Proteins co-purifying with tagged PNO1 compared with a GFP control in procyclic Trypanosoma brucei

Endogenous PNO1 was tagged with protein A and Myc in procyclic Trypanosoma brucei, and the tagged protein was purified from cell extracts together with whatever was bound to it. Cells expressing GFP with the same tags were purified in parallel to reveal proteins that stick to the affinity matrix or tag nonspecifically. PNO1, called Dim2 in yeast, is a KH-domain RNA-binding factor that joins the small ribosomal subunit during its assembly in the nucleolus and stays on pre-40S particles until late cytoplasmic maturation, where it sits near the 3' end of 18S rRNA.

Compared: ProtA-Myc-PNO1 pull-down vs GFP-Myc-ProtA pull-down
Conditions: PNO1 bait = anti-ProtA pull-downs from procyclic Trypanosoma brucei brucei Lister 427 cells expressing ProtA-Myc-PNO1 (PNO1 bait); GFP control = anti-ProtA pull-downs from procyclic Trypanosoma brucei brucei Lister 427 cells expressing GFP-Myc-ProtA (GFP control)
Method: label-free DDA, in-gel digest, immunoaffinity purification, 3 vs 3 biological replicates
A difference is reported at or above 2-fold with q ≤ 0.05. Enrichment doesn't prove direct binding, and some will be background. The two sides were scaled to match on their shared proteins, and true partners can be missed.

Of 938 proteins tested, 90 were enriched.

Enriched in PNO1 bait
gene,protein,fold,same_direction_in,q
Tb427_110123800,"PIN domain of ribonuclease/Nin one binding (NOB1) Zn-ribbon like, putative",99x,3/3,4e-05
Tb427_060033500,"Rio2, N-terminal/RIO1 family/Phosphotransferase enzyme family, putative",80x,3/3,4e-05
Tb427_070047600,"WD domain, G-beta repeat/Dip2/Utp12 Family, putative",49x,3/3,0.0004
Tb427_070006000,"Ribosomal protein S28e, putative",31x,3/3,0.03
Tb427_010013700,"Cyclophilin type peptidyl-prolyl cis-trans isomerase/CLD, putative",29x,3/3,8e-05
Tb427_040021300,"Methyltransferase domain/Methyltransferase involved in Williams-Beuren syndrome, putative",27x,3/3,0.002
Tb427_110030000,"NUC173 domain containing protein, putative",24x,3/3,4e-05
Tb427_060023300,"Bystin, putative",22x,3/3,0.001
Tb427_080016400,"AARP2CN (NUC121) domain/40S ribosome biogenesis protein Tsr1 and BMS1 C-terminal, putative",17x,3/3,0.0001
Tb427_110098500,"AARP2CN (NUC121) domain/40S ribosome biogenesis protein Tsr1 and BMS1 C-terminal, putative",16x,3/3,0.01
Tb427_030042300,"hypothetical protein, conserved",15x,3/3,0.0001
Tb427_110168000,"hypothetical protein, conserved",14x,3/3,0.002
Tb427_020012600,"Nop14-like family, putative",13x,3/3,0.001
Tb427_100057800,"Plectin/S10 domain containing protein, putative",8.7x,3/3,0.05
Tb427_070014300,"Ribosomal protein S9/S16, putative",7.4x,3/3,0.04
Tb427_090029800,"snoRNA binding domain, fibrillarin, putative",6.2x,3/3,0.005
Tb427_100138900,"Nrap protein domain 3/Nrap protein nucleotidyltransferase domain 4/Nrap protein PAP/OAS1-like domain 5, putative",5.8x,3/3,0.002
Tb427_070010400,"hypothetical protein, conserved",5.4x,3/3,0.04
Tb427_020030400,"Holliday-junction resolvase-like of SPT6/SH2 domain containing protein, putative",4.9x,3/3,0.04
Tb427_100080400,"DEAD/DEAH box helicase/Type III restriction enzyme, res subunit/Helicase conserved C-terminal domain/rRNA-process",4.2x,3/3,0.05
Tb427_110006500,"WD domain, G-beta repeat, putative",3.8x,3/3,0.03
Tb427_100032800,"S25 ribosomal protein, putative",3.7x,3/3,0.04
Tb427_010006900,"MORN repeat, putative",3.6x,3/3,0.002
Tb427_090015000,"hypothetical protein, conserved",3.4x,3/3,0.04
Tb427_070054600,XRN 5-3 exonuclease N-terminus/Xrn1 helical domain/Exoribonuclease Xrn1 D1 domain/Xrn1 SH3-like domain containi,3.2x,3/3,0.03
Tb427_050033600,"ZPR1 zinc-finger domain containing protein, putative",3.2x,3/3,0.04
Tb427_100067500,"Major Vault Protein repeat domain/Major Vault Protein Repeat domain/Shoulder domain containing protein, putative",3.1x,3/3,0.009
Tb427_100057100,"eIF-6 family, putative",2.9x,3/3,0.05
Tb427_090075600,"PPR repeat/Pentatricopeptide repeat domain containing protein, putative",2.9x,3/3,0.02
Tb427_110012300,"Protein phosphatase 2C, putative",2.8x,3/3,0.04
Tb427_030010100,"hypothetical protein, conserved",2.6x,3/3,0.01

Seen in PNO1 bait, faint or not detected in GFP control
gene,name,replicates_detected
Tb427_040005700,"WD domain, G-beta repeat, putative",3/3
Tb427_030038700,"Mpp10 protein, putative",3/3
Tb427_080007500,"Nucleoplasmin-like domain containing protein, putative",3/3
Tb427_090089300,"U3 small nucleolar RNA-associated protein 6, putative",3/3
Tb427_100138500,"hypothetical protein, conserved",3/3
Tb427_050028800,"META domain containing protein, putative",3/3
Tb427_100045600,"Ribosomal protein L7Ae/L30e/S12e/Gadd45 family, putative",3/3
Tb427_090007300,"hypothetical protein, conserved",3/3
Tb427_080067700,"Tubulin folding cofactor D C terminal, putative",3/3
Tb427_100151600,"Utp14 protein, putative",3/3
Tb427_040042300,"Domain of unknown function (DUF1935)/Calpain family cysteine protease, putative",3/3
Tb427_070018900,"hypothetical protein, conserved",3/3
Tb427_110109100,"Biotin/lipoate A/B protein ligase family, putative",3/3
Tb427_020024700,"EMG1/NEP1 methyltransferase, putative",3/3
Tb427_040006600,"Gar1/Naf1 RNA binding region containing protein, putative",3/3
Tb427_020030300,"Fructose-1-6-bisphosphatase, N-terminal domain/Inositol monophosphatase family, putative",3/3
Tb427_110066200,"Skp1 family, tetramerisation domain/Skp1 family, dimerisation domain containing protein, putative",3/3
Tb427_080059800,"EF-hand domain pair/EF hand, putative",3/3
Tb427_070009900,"hypothetical protein, conserved",3/3
Tb427_030059000,"ADP-ribosylation factor family/Ras of Complex, Roc, domain of DAPkinase/Ras family, putative",3/3
Tb427_100106900,"Ribosomal protein L10/Insertion domain in 60S ribosomal protein L10P, putative",3/3
Tb427_090012500,"hypothetical protein, conserved",3/3
Tb427_070074200,"hypothetical protein, conserved",3/3
Tb427_100139800,"WD domain, G-beta repeat/Dip2/Utp12 Family, putative",3/3
Tb427_100012300,"Ribosomal protein L1p/L10e family, putative",3/3
Tb427_100047600,"Transketolase, pyrimidine binding domain/Transketolase, C-terminal domain containing protein, putative",3/3
Tb427_010007000,"hypothetical protein, conserved",3/3
Tb427_110090400,"hypothetical protein, conserved",3/3
Tb427_100080500,"3 exoribonuclease family, domain 1, putative",3/3
Tb427_110008700,"WD domain, G-beta repeat/Anaphase-promoting complex subunit 4 WD40 domain/Utp13 specific WD40 associated domain c",3/3
Tb427_040039500,"CBF/Mak21 family, putative",3/3
Tb427_110147300,"EF hand/EF-hand domain/EF-hand domain pair/Cytoskeletal-regulatory complex EF hand, putative",3/3
Tb427_100084100,"hypothetical protein, conserved",3/3
Tb427_100031600,"WD domain, G-beta repeat, putative",3/3
Tb427_110120100,"PQQ-like domain/Anaphase-promoting complex subunit 4 WD40 domain/WD domain, G-beta repeat/Utp21 specific WD40 ass",3/3
Tb427_050014700,"Ubiquitin-conjugating enzyme, putative",3/3
Tb427_070038200,"WD domain, G-beta repeat, putative",3/3
Tb427_060029100,"Mitochondrial glycoprotein, putative",3/3
Tb427_100065000,"Proteasome subunit, putative",3/3
Tb427_100123700,"Skp1 family, dimerisation domain containing protein, putative",3/3
Tb427_030013200,"hypothetical protein, conserved",3/3
Tb427_110017500,"UBA/TS-N domain containing protein, putative",3/3
Tb427_060010100,"3 exoribonuclease family, domain 2, putative",3/3
Tb427_080055600,"Transport protein particle (TRAPP) component, putative",3/3
Tb427_070048800,"Utp25, U3 small nucleolar RNA-associated SSU processome protein 25, putative",3/3
Tb427_000774500,"Retrotransposon hot spot protein, putative",3/3
Tb427_080029200,"WD domain, G-beta repeat/BING4CT (NUC141) domain containing protein, putative",3/3
Tb427_040026100,"hypothetical protein, conserved",3/3
Tb427_100106000,"hypothetical protein, conserved",3/3
Tb427_030039100,"Elongation factor TS, putative",3/3
Tb427_060032900,"Brix domain containing protein, putative",3/3
Tb427_110174900,"16S rRNA methyltransferase RsmB/F, putative",3/3
Tb427_060009700,"hypothetical protein, conserved",3/3
Tb427_110140600,"hypothetical protein, conserved",3/3
Tb427_070051000,"Ribosomal protein L7/L12 C-terminal domain containing protein, putative",3/3
Tb427_070053300,"Cyclophilin type peptidyl-prolyl cis-trans isomerase/CLD, putative",3/3
Tb427_010031100,"hypothetical protein, conserved",3/3
Tb427_070046600,"hypothetical protein, conserved",3/3
Tb427_070079000,"Vta1 like/Vta1 C-terminal domain containing protein, putative",3/3

The strongest enrichment falls on late pre-40S assembly factors, including NOB1, the endonuclease that makes the final cut at the 3' end of 18S rRNA, along with the kinase RIO2, two Tsr1-like GTPase paralogues, bystin (Enp1) and a Bud23-like methyltransferase. Early SSU processome components such as Mpp10, UTP6, Utp14, Nop14-like protein and fibrillarin are also enriched, which fits PNO1 being present on both nucleolar and later particles. A number of hypothetical trypanosomatid-specific proteins co-purify as well, and the values measure enrichment over the control, not amounts in the cell.